# Palladin, cytoskeletal associated protein (PALLD) in Gallus gallus [A0A8V0XT53]

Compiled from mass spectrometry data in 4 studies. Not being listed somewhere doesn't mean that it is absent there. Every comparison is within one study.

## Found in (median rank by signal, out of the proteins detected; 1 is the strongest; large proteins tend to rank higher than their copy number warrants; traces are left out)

• embryonic fibroblasts | no. 240 of 2300 (1 study)
• liver | no. 2600 of 5300 (1 study)
• DT40 cells | no. 2400 of 4100 (1 study)
• brain | no. 3200 of 6300 (1 study)